**5564518 Microtubule-associated protein Jupiter, Aedes aegypti**

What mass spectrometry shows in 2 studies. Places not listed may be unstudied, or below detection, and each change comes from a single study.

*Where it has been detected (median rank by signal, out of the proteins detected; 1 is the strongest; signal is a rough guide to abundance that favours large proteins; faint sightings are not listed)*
- Aag-2 cells — #260 of 1400 (1 study)
- Aag-2 cells (Aedes aegypti with Chikungunya virus) — #300 of 1300 (1 study)
- testis (Aedes aegypti with Wolbachia pipientis) — #670 of 2400 (1 study)

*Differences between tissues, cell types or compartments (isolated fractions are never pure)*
- Aedes aegypti; early embryo vs testis: quantified only in testis (n=3)